# N-Isobutyrylglycine

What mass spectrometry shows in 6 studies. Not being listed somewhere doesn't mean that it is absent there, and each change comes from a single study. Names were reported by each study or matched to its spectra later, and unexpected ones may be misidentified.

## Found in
- intestinal lumen (Homo sapiens) — 1 study
- stool (Homo sapiens) — 1 study
- urine (Homo sapiens) — 1 study
- hippocampus (Mus musculus) — 1 study
- hypothalamus (Mus musculus) — 1 study
- medulla (Mus musculus) — 1 study
- midbrain (Mus musculus) — 1 study
- olfactory bulb (Mus musculus) — 1 study
- pons (Mus musculus) — 1 study
- thalamus (Mus musculus) — 1 study
- basal ganglia (Mus musculus) — 1 study
- liver (Mus musculus) — 1 study
- blood serum (Mus musculus) — 1 study
- urine (Rattus norvegicus) — 1 study

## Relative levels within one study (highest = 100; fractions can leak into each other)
- Mus musculus: medulla 100, pons 71, midbrain 30, thalamus 30, down to olfactory bulb 16